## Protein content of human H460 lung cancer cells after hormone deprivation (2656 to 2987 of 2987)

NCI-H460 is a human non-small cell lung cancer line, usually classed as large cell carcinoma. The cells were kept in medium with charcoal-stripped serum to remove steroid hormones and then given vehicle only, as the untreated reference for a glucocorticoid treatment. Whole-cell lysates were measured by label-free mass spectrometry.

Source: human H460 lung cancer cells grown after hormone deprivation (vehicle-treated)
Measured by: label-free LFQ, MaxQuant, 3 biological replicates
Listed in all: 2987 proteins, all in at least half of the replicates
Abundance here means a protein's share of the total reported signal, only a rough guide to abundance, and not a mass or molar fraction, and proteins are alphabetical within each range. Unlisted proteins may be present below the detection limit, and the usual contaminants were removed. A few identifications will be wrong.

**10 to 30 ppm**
Alanine--tRNA ligase, mitochondrial (AARS2) [Q5JTZ9]; Iron-sulfur clusters transporter ABCB7, mitochondrial (ABCB7) [O75027]; ATP-binding cassette sub-family C member 3 (ABCC3) [O15438]; Lysophosphatidylserine lipase ABHD12 (ABHD12) [Q8N2K0]; Actin-binding LIM protein 1 (ABLIM1) [O14639]; Short-chain specific acyl-CoA dehydrogenase, mitochondrial (ACADS) [P16219]; Disintegrin and metalloproteinase domain-containing protein 10 (ADAM10) [O14672]; Aldehyde dehydrogenase family 16 member A1 (ALDH16A1) [Q8IZ83]; Dolichyl-phosphate beta-glucosyltransferase (ALG5) [Q9Y673]; Anaphase-promoting complex subunit 1 (ANAPC1) [Q9H1A4]; Anaphase-promoting complex subunit 5 (ANAPC5) [Q9UJX4]; Anillin (ANLN) [Q9NQW6]; MICOS complex subunit MIC27 (APOOL) [Q6UXV4]; DCC-interacting protein 13-alpha (APPL1) [Q9UKG1]; ADP-ribosylation factor GTPase-activating protein 2 (ARFGAP2) [Q8N6H7]; Rho GTPase-activating protein 1 (ARHGAP1) [Q07960]; Armadillo repeat-containing protein 10 (ARMC10) [Q8N2F6]; Armadillo repeat-containing X-linked protein 3 (ARMCX3) [Q9UH62]; Activating signal cointegrator 1 complex subunit 3 (ASCC3) [Q8N3C0]; ATPase family AAA domain-containing protein 2 (ATAD2) [Q6PL18]; V-type proton ATPase 116 kDa subunit a 1 (ATP6V0A1) [Q93050]; V-type proton ATPase subunit C 1 (ATP6V1C1) [P21283].
Transcriptional regulator ATRX (ATRX) [P46100]; Ataxin-10 (ATXN10) [Q9UBB4]; Ataxin-2 (ATXN2) [Q99700]; BRISC and BRCA1-A complex member 2 (BABAM2) [Q9NXR7]; BAG family molecular chaperone regulator 5 (BAG5) [Q9UL15]; B-cell CLL/lymphoma 9-like protein (BCL9L) [Q86UU0]; Dual E2 ubiquitin-conjugating enzyme/E3 ubiquitin-protein ligase BIRC6 (BIRC6) [Q9NR09]; Integrator complex assembly factor BRAT1 (BRAT1) [Q6PJG6]; Protein Njmu-R1 (C17orf75) [Q9HAS0]; Ashwin (C2orf49) [Q9BVC5]; Macrophage-capping protein (CAPG) [P40121]; Cystathionine beta-synthase (CBS) [P35520]; Coiled-coil domain-containing protein 43 (CCDC43) [Q96MW1]; Cyclin-H (CCNH) [P51946]; Cyclin-dependent kinase 9 (CDK9) [P50750]; Liver carboxylesterase 1 (CES1) [P23141]; Chromatin assembly factor 1 subunit B (CHAF1B) [Q13112]; Coiled-coil-helix-coiled-coil-helix domain-containing protein 10, mitochondrial (CHCHD10) [Q8WYQ3]; Probable cytosolic iron-sulfur protein assembly protein CIAO1 (CIAO1) [O76071]; Chloride channel CLIC-like protein 1 (CLCC1) [Q96S66]; Mitochondrial disaggregase (CLPB) [Q9H078]; Calponin-3 (CNN3) [Q15417].
CCR4-NOT transcription complex subunit 11 (CNOT11) [Q9UKZ1]; Bifunctional coenzyme A synthase (COASY) [Q13057]; Conserved oligomeric Golgi complex subunit 2 (COG2) [Q14746]; Catechol O-methyltransferase domain-containing protein 1 (COMTD1) [Q86VU5]; Coatomer subunit gamma-2 (COPG2) [Q9UBF2]; Coactosin-like protein (COTL1) [Q14019]; DNA-directed RNA polymerase III subunit RPC9 (CRCP) [O75575]; Adapter molecule crk (CRK) [P46108]; Crk-like protein (CRKL) [P46109]; Quinone oxidoreductase-like protein 1 (CRYZL1) [O95825]; CTD small phosphatase-like protein 2 (CTDSPL2) [Q05D32]; Alpha-catulin (CTNNAL1) [Q9UBT7]; Copper homeostasis protein cutC homolog (CUTC) [Q9NTM9]; CYFIP-related Rac1 interactor B (CYRIB) [Q9NUQ9]; DDB1- and CUL4-associated factor 7 (DCAF7) [P61962]; Dynactin subunit 4 (DCTN4) [Q9UJW0]; ATP-dependent DNA helicase DDX31 (DDX31) [Q9H8H2]; Deoxyribose-phosphate aldolase (DERA) [Q9Y315]; Delta(24)-sterol reductase (DHCR24) [Q15392]; Deoxyhypusine synthase (DHPS) [P49366]; ATP-dependent RNA helicase DHX33 (DHX33) [Q9H6R0]; ATP-dependent RNA helicase DHX8 (DHX8) [Q14562].
Protein diaphanous homolog 1 (DIAPH1) [O60610]; Protein diaphanous homolog 2 (DIAPH2) [O60879]; Deoxynucleotidyltransferase terminal-interacting protein 1 (DNTTIP1) [Q9H147]; Deoxyhypusine hydroxylase (DOHH) [Q9BU89]; Diphthine methyl ester synthase (DPH5) [Q9H2P9]; Dihydropyrimidinase-related protein 3 (DPYSL3) [Q14195]; Dystonin (DST) [Q03001]; Eukaryotic translation initiation factor 2D (EIF2D) [P41214]; Elongin-A (ELOA) [Q14241]; Elongator complex protein 1 (ELP1) [O95163]; ER membrane protein complex subunit 3 (EMC3) [Q9P0I2]; Endonuclease G, mitochondrial (ENDOG) [Q14249]; Endoplasmic reticulum metallopeptidase 1 (ERMP1) [Q7Z2K6]; Exocyst complex component 1 (EXOC1) [Q9NV70]; Exocyst complex component 2 (EXOC2) [Q96KP1]; Exocyst complex component 4 (EXOC4) [Q96A65]; Junctional adhesion molecule A (F11R) [Q9Y624]; FAS-associated death domain protein (FADD) [Q13158]; Fumarylacetoacetase (FAH) [P16930]; Fanconi anemia group I protein (FANCI) [Q9NVI1]; Fermitin family homolog 2 (FERMT2) [Q96AC1]; Formin-like protein 2 (FMNL2) [Q96PY5].
Fibronectin type-III domain-containing protein 3A (FNDC3A) [Q9Y2H6]; Fibronectin type III domain-containing protein 3B (FNDC3B) [Q53EP0]; UDP-glucose 4-epimerase (GALE) [Q14376]; Glutamyl-tRNA(Gln) amidotransferase subunit B, mitochondrial (GATB) [O75879]; Golgi-specific brefeldin A-resistance guanine nucleotide exchange factor 1 (GBF1) [Q92538]; Golgi to ER traffic protein 4 homolog (GET4) [Q7L5D6]; Ribosome-releasing factor 2, mitochondrial (GFM2) [Q969S9]; ADP-ribosylation factor-binding protein GGA1 (GGA1) [Q9UJY5]; ADP-ribosylation factor-binding protein GGA2 (GGA2) [Q9UJY4]; DNA replication complex GINS protein PSF3 (GINS3) [Q9BRX5]; Beta-galactosidase (GLB1) [P16278]; Guanine nucleotide-binding protein G(q) subunit alpha (GNAQ) [P50148]; Guanine nucleotide-binding protein-like 1 (GNL1) [P36915]; Dihydroxyacetone phosphate acyltransferase (GNPAT) [O15228]; Golgin subfamily A member 1 (GOLGA1) [Q92805]; Golgi phosphoprotein 3 (GOLPH3) [Q9H4A6]; Golgi SNAP receptor complex member 2 (GOSR2) [O14653]; Glycogen synthase kinase-3 beta (GSK3B) [P49841]; General transcription factor IIH subunit 1 (GTF2H1) [P32780]; General transcription factor 3C polypeptide 2 (GTF3C2) [Q8WUA4]; Histidine--tRNA ligase, mitochondrial (HARS2) [P49590]; E3 ubiquitin-protein ligase HECTD1 (HECTD1) [Q9ULT8].
Protein HGH1 homolog (HGH1) [Q9BTY7]; HCLS1-binding protein 3 (HS1BP3) [Q53T59]; Isoamyl acetate-hydrolyzing esterase 1 homolog (IAH1) [Q2TAA2]; Iron-sulfur cluster assembly factor IBA57, mitochondrial (IBA57) [Q5T440]; Scaffold protein ILK (ILK) [Q13418]; Inhibitor of growth protein 5 (ING5) [Q8WYH8]; Importin-11 (IPO11) [Q9UI26]; Interferon-stimulated gene 20 kDa protein (ISG20) [Q96AZ6]; Integrin alpha-5 (ITGA5) [P08648]; Protein ITPRID2 (ITPRID2) [P28290]; E3 ubiquitin-protein ligase KCMF1 (KCMF1) [Q9P0J7]; Uncharacterized protein KIAA2013 (KIAA2013) [Q8IYS2]; Kinesin-like protein KIF11 (KIF11) [P52732]; Importin subunit alpha-5 (KPNA1) [P52294]; Laminin subunit beta-2 (LAMB2) [P55268]; Plastin-2 (LCP1) [P13796]; Galectin-8 (LGALS8) [O00214]; Lysophosphatidylcholine acyltransferase 1 (LPCAT1) [Q8NF37]; Lipopolysaccharide-responsive and beige-like anchor protein (LRBA) [P50851]; Leucine-rich repeat-containing protein 41 (LRRC41) [Q15345]; Lanosterol synthase (LSS) [P48449]; Protein LTV1 homolog (LTV1) [Q96GA3].
Mitotic spindle assembly checkpoint protein MAD1 (MAD1L1) [Q9Y6D9]; Melanoma-associated antigen 1 (MAGEA1) [P43355]; Dual specificity mitogen-activated protein kinase kinase 2 (MAP2K2) [P36507]; Dual specificity mitogen-activated protein kinase kinase 3 (MAP2K3) [P46734]; Methionine--tRNA ligase, mitochondrial (MARS2) [Q96GW9]; Mediator of RNA polymerase II transcription subunit 21 (MED21) [Q13503]; Mediator of RNA polymerase II transcription subunit 4 (MED4) [Q9NPJ6]; Mediator of RNA polymerase II transcription subunit 8 (MED8) [Q96G25]; Major facilitator superfamily domain-containing protein 10 (MFSD10) [Q14728]; Alpha-1,6-mannosyl-glycoprotein 2-beta-N-acetylglucosaminyltransferase (MGAT2) [Q10469]; Myeloid leukemia factor 2 (MLF2) [Q15773]; MMS19 nucleotide excision repair protein homolog (MMS19) [Q96T76]; Methylmalonyl-CoA mutase, mitochondrial (MMUT) [P22033]; MOB-like protein phocein (MOB4) [Q9Y3A3]; M-phase phosphoprotein 8 (MPHOSPH8) [Q99549]; Small ribosomal subunit protein bS16m (MRPS16) [Q9Y3D3]; Unconventional myosin-XVIIIa (MYO18A) [Q92614]; SOSS complex subunit B1 (NABP2) [Q9BQ15]; NBAS subunit of NRZ tethering complex (NBAS) [A2RRP1]; Condensin-2 complex subunit D3 (NCAPD3) [P42695]; Condensin-2 complex subunit G2 (NCAPG2) [Q86XI2]; Nck-associated protein 1 (NCKAP1) [Q9Y2A7].
Nucleoporin NDC1 (NDC1) [Q9BTX1]; Protein NDRG3 (NDRG3) [Q9UGV2]; Protein NEDD1 (NEDD1) [Q8NHV4]; E3 ubiquitin-protein ligase NEDD4 (NEDD4) [P46934]; NHL repeat-containing protein 2 (NHLRC2) [Q8NBF2]; 60S ribosomal export protein NMD3 (NMD3) [Q96D46]; RNA-binding protein NOB1 (NOB1) [Q9ULX3]; Nucleolar protein 8 (NOL8) [Q76FK4]; Nuclear receptor-binding protein (NRBP1) [Q9UHY1]; 5'(3')-deoxyribonucleotidase, cytosolic type (NT5C) [Q8TCD5]; 5'-nucleotidase domain-containing protein 2 (NT5DC2) [Q9H857]; 5'-nucleotidase domain-containing protein 3 (NT5DC3) [Q86UY8]; Cancer-related nucleoside-triphosphatase (NTPCR) [Q9BSD7]; NudC domain-containing protein 1 (NUDCD1) [Q96RS6]; 2'-5'-oligoadenylate synthase 3 (OAS3) [Q9Y6K5]; Protein O-GlcNAcase (OGA) [O60502]; Origin recognition complex subunit 3 (ORC3) [Q9UBD5]; Origin recognition complex subunit 4 (ORC4) [O43929]; Deubiquitinase OTUD6B (OTUD6B) [Q8N6M0]; Propionyl-CoA carboxylase beta chain, mitochondrial (PCCB) [P05166]; PCI domain-containing protein 2 (PCID2) [Q5JVF3]; Programmed cell death protein 10 (PDCD10) [Q9BUL8].
2',5'-phosphodiesterase 12 (PDE12) [Q6L8Q7]; 3',5'-cyclic-AMP phosphodiesterase 4D (PDE4D) [Q08499]; Protein disulfide-isomerase A5 (PDIA5) [Q14554]; PDZ and LIM domain protein 7 (PDLIM7) [Q9NR12]; Pyridoxal kinase (PDXK) [O00764]; Xaa-Pro dipeptidase (PEPD) [P12955]; Phosphoglucomutase-1 (PGM1) [P36871]; Polyhomeotic-like protein 3 (PHC3) [Q8NDX5]; Phosphatidylinositol 4-kinase alpha (PI4KA) [P42356]; GPI-anchor transamidase (PIGK) [Q92643]; Phosphatidylinositol 5-phosphate 4-kinase type-2 gamma (PIP4K2C) [Q8TBX8]; PITH domain-containing protein 1 (PITHD1) [Q9GZP4]; 1-phosphatidylinositol 4,5-bisphosphate phosphodiesterase delta-3 (PLCD3) [Q8N3E9]; Pleckstrin homology domain-containing family G member 3 (PLEKHG3) [A1L390]; Pyridoxal phosphate homeostasis protein (PLPBP) [O94903]; Bifunctional polynucleotide phosphatase/kinase (PNKP) [Q96T60]; Podocalyxin-like protein 2 (PODXL2) [Q9NZ53]; DNA polymerase delta catalytic subunit (POLD1) [P28340]; DNA-directed RNA polymerase I subunit RPA43 (POLR1F) [Q3B726]; DNA-directed RNA polymerase III subunit RPC3 (POLR3C) [Q9BUI4]; Proteasome maturation protein (POMP) [Q9Y244]; Serum paraoxonase/arylesterase 2 (PON2) [Q15165].
Liprin-alpha-1 (PPFIA1) [Q13136]; Peptidyl-prolyl cis-trans isomerase C (PPIC) [P45877]; Protein phosphatase 1F (PPM1F) [P49593]; Serine/threonine-protein phosphatase 2A 56 kDa regulatory subunit gamma isoform (PPP2R5C) [Q13362]; Calcineurin subunit B type 1 (PPP3R1) [P63098]; Peptidylprolyl isomerase domain and WD repeat-containing protein 1 (PPWD1) [Q96BP3]; Proline-rich protein PRCC (PRCC) [Q92733]; Prolyl endopeptidase (PREP) [P48147]; DNA primase small subunit (PRIM1) [P49642]; cAMP-dependent protein kinase catalytic subunit alpha (PRKACA) [P17612]; Protein arginine N-methyltransferase 3 (PRMT3) [O60678]; Mitochondrial ribonuclease P catalytic subunit (PRORP) [O15091]; Pre-mRNA-splicing factor 38A (PRPF38A) [Q8NAV1]; Proteasome activator complex subunit 4 (PSME4) [Q14997]; Pentatricopeptide repeat-containing protein 1, mitochondrial (PTCD1) [O75127]; Tyrosine-protein phosphatase non-receptor type 12 (PTPN12) [Q05209]; Tyrosine-protein phosphatase non-receptor type 23 (PTPN23) [Q9H3S7]; Protein preY, mitochondrial (PYURF) [Q96I23]; Dihydropteridine reductase (QDPR) [P09417]; Glutamyl-tRNA(Gln) amidotransferase subunit A, mitochondrial (QRSL1) [Q9H0R6]; Ras-related protein Rab-27A (RAB27A) [P51159]; Rab3 GTPase-activating protein catalytic subunit (RAB3GAP1) [Q15042].
Rab3 GTPase-activating protein non-catalytic subunit (RAB3GAP2) [Q9H2M9]; Ras-related protein Rab-5B (RAB5B) [P61020]; Ras-related protein Rab-9A (RAB9A) [P51151]; Rab-like protein 6 (RABL6) [Q3YEC7]; Ras-related protein Rap-2c (RAP2C/RAP2A) [Q9Y3L5]; Retinol dehydrogenase 13 (RDH13) [Q8NBN7]; Reticulophagy regulator 3 (RETREG3) [Q86VR2]; Riboflavin kinase (RFK) [Q969G6]; RAD50-interacting protein 1 (RINT1) [Q6NUQ1]; Ribonuclease H2 subunit B (RNASEH2B) [Q5TBB1]; E3 ubiquitin-protein ligase RNF213 (RNF213) [Q63HN8]; Ras suppressor protein 1 (RSU1) [Q15404]; NAD(P)H oxidoreductase RTN4IP1, mitochondrial (RTN4IP1) [Q8WWV3]; Protein SAAL1 (SAAL1) [Q96ER3]; Protein strawberry notch homolog 1 (SBNO1) [A3KN83]; Retinoid-inducible serine carboxypeptidase (SCPEP1) [Q9HB40]; Serpin B6 (SERPINB6) [P35237]; Splicing factor, suppressor of white-apricot homolog (SFSWAP) [Q12872]; SH2 domain-containing protein 4A (SH2D4A) [Q9H788]; Superkiller complex protein 2 (SKIC2) [Q15477]; Mitochondrial ornithine transporter 1 (SLC25A15) [Q9Y619]; Long-chain fatty acid transport protein 2 (SLC27A2) [O14975].
SWI/SNF-related matrix-associated actin-dependent regulator of chromatin subfamily A containing DEAD/H box 1 (SMARCAD1) [Q9H4L7]; SNARE-associated protein Snapin (SNAPIN) [O95295]; Sorting nexin-12 (SNX12) [Q9UMY4]; Sorting nexin-8 (SNX8) [Q9Y5X2]; Sorting nexin-9 (SNX9) [Q9Y5X1]; Cytospin-B (SPECC1) [Q5M775]; Mitochondrial inner membrane m-AAA protease component paraplegin (SPG7) [Q9UQ90]; Protein sprouty homolog 4 (SPRY4) [Q9C004]; SPRY domain-containing protein 7 (SPRYD7) [Q5W111]; Serine palmitoyltransferase 2 (SPTLC2) [O15270]; Cohesin subunit SA-2 (STAG2) [Q8N3U4]; STAM-binding protein (STAMBP) [O95630]; AMSH-like protease (STAMBPL1) [Q96FJ0]; Signal transducer and activator of transcription 6 (STAT6) [P42226]; Serine/threonine-protein kinase 26 (STK26) [Q9P289]; Syntaxin-16 (STX16) [O14662]; Syntaxin-binding protein 1 (STXBP1) [P61764]; Syntaxin-binding protein 3 (STXBP3) [O00186]; Sulfotransferase 1A4 (SULT1A4/SULT1A3) [P0DMN0]; SUN domain-containing protein 1 (SUN1) [O94901]; Transcription initiation factor TFIID subunit 6 (TAF6) [P49848]; Transcription initiation factor TFIID subunit 7 (TAF7) [Q15545].
Threonine--tRNA ligase, mitochondrial (TARS2) [Q9BW92]; TBC1 domain family member 15 (TBC1D15) [Q8TC07]; Tubulin-specific chaperone D (TBCD) [Q9BTW9]; V-type proton ATPase 116 kDa subunit a 3 (TCIRG1) [Q13488]; Transcriptional enhancer factor TEF-1 (TEAD1) [P28347]; Alpha-globin transcription factor CP2 (TFCP2) [Q12800]; Tuftelin-interacting protein 11 (TFIP11) [Q9UBB9]; Thymocyte nuclear protein 1 (THYN1) [Q9P016]; Mitochondrial import inner membrane translocase subunit Tim22 (TIMM22) [Q9Y584]; Tight junction protein 2 (TJP2) [Q9UDY2]; Transmembrane protein 126A (TMEM126A) [Q9H061]; Transmembrane protein 245 (TMEM245) [Q9H330]; Trimeric intracellular cation channel type B (TMEM38B) [Q9NVV0]; Tumor necrosis factor receptor superfamily member 10B (TNFRSF10B) [O14763]; Transportin-2 (TNPO2) [O14787]; EKC/KEOPS complex subunit TP53RK (TP53RK) [Q96S44]; Trafficking protein particle complex subunit 3 (TRAPPC3) [O43617]; Triple functional domain protein (TRIO) [O75962]; Thyroid receptor-interacting protein 11 (TRIP11) [Q15643]; tRNA (guanine(37)-N(1))-methyltransferase (TRMT5) [Q32P41]; CCA tRNA nucleotidyltransferase 1, mitochondrial (TRNT1) [Q96Q11]; Gamma-tubulin complex component 2 (TUBGCP2) [Q9BSJ2].
Gamma-taxilin (TXLNG) [Q9NUQ3]; Ubiquitin-conjugating enzyme E2 G1 (UBE2G1) [P62253]; Ubiquitin-protein ligase E3A (UBE3A) [Q05086]; Ubiquitin-protein ligase E3C (UBE3C) [Q15386]; Ufm1-specific protease 2 (UFSP2) [Q9NUQ7]; BRCA1-A complex subunit RAP80 (UIMC1) [Q96RL1]; Protein unc-45 homolog A (UNC45A) [Q9H3U1]; Regulator of nonsense transcripts 3B (UPF3B) [Q9BZI7]; Ubiquitin carboxyl-terminal hydrolase 15 (USP15) [Q9Y4E8]; Ubiquitin carboxyl-terminal hydrolase 9X (USP9X) [Q93008]; Protein VAC14 homolog (VAC14) [Q08AM6]; Vacuolar protein sorting-associated protein 45 (VPS45) [Q9NRW7]; Vacuolar protein sorting-associated protein 53 homolog (VPS53) [Q5VIR6]; Serine/threonine-protein kinase VRK2 (VRK2) [Q86Y07]; Vesicle transport through interaction with t-SNAREs homolog 1A (VTI1A) [Q96AJ9]; WASH complex subunit 4 (WASHC4) [Q2M389]; WD repeat-containing protein 11 (WDR11) [Q9BZH6]; Protein Wiz (WIZ) [O95785]; ATPase WRNIP1 (WRNIP1) [Q96S55]; Exportin-7 (XPO7) [Q9UIA9]; Protein YIPF6 (YIPF6) [Q96EC8]; Zinc finger C3HC-type protein 1 (ZC3HC1) [Q86WB0].
Zinc finger FYVE domain-containing protein 16 (ZFYVE16) [Q7Z3T8]; Zinc finger MYM-type protein 3 (ZMYM3) [Q14202]; Zinc finger protein 281 (ZNF281) [Q9Y2X9].

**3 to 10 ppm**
AH receptor-interacting protein (AIP) [O00170]; A-kinase anchor protein 11 (AKAP11) [Q9UKA4]; Anaphase-promoting complex subunit 2 (ANAPC2) [Q9UJX6]; BAR/IMD domain-containing adapter protein 2 (BAIAP2) [Q9UQB8]; 2-oxoisovalerate dehydrogenase subunit beta, mitochondrial (BCKDHB) [P21953]; CDK5 regulatory subunit-associated protein 2 (CDK5RAP2) [Q96SN8]; Centromere protein X (CENPX) [A8MT69]; Rab proteins geranylgeranyltransferase component A 2 (CHML) [P26374]; Conserved oligomeric Golgi complex subunit 1 (COG1) [Q8WTW3]; Dipeptidyl peptidase 3 (DPP3) [Q9NY33]; Non-structural maintenance of chromosomes element 4 homolog A (NSMCE4A) [Q9NXX6]; 5'-nucleotidase (NT5E) [P21589]; 6-phosphogluconolactonase (PGLS) [O95336]; Pseudouridine-5'-phosphatase (PUDP) [Q08623]; Paxillin (PXN) [P49023]; Schlafen family member 5 (SLFN5) [Q08AF3]; Mothers against decapentaplegic homolog 4 (SMAD4) [Q13485]; Serine/threonine-protein kinase TBK1 (TBK1) [Q9UHD2]; Target of Myb1 membrane trafficking protein (TOM1) [O60784]; TELO2-interacting protein 1 homolog (TTI1) [O43156]; Ubiquitin-like modifier-activating enzyme 6 (UBA6) [A0AVT1].